**Hordeum vulgare M0Z0Z6 (Uncharacterized protein)**

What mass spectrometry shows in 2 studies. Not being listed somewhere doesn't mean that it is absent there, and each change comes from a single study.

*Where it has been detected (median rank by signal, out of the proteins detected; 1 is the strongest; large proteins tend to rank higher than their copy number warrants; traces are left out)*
- shoot  no. 290 of 1800 (1 study)
- root  no. 470 of 1900 (1 study)
- root tip  no. 1200 of 3900 (1 study)

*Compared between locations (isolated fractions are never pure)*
- Hordeum vulgare | shoot vs root, untreated | 1.9-fold higher (n=3)